== Amuc_1714, Histidinol dehydrogenase in Akkermansia muciniphila ==

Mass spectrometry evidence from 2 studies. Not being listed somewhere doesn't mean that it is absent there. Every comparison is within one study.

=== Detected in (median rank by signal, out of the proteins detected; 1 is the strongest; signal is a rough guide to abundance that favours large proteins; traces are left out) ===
* feces (Mus musculus with Bacteroides caecimuris with Akkermansia muciniphila)	rank 2600 of 3900 (1 study)

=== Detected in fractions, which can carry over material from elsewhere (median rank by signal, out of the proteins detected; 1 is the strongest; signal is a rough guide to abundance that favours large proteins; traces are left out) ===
* cultured cells, EV-free supernatant	rank 230 of 1000 (1 study)

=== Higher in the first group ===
* feces of gnotobiotic mice colonized with Bacteroides caecimuris | added Akkermansia muciniphila vs Bacteroides caecimuris alone, in control mice | quantified only in wild type, +Akkermansia (n=6)
* feces of gnotobiotic mice colonized with Bacteroides caecimuris | added Akkermansia muciniphila vs Bacteroides caecimuris alone, in Hsp60-deleted mice | quantified only in Hsp60 deletion, +Akkermansia (n=6)

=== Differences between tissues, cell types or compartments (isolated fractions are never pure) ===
* secreted fractions of Akkermansia muciniphila culture medium | extracellular vesicles vs EV-free supernatant | 3x lower (n=3)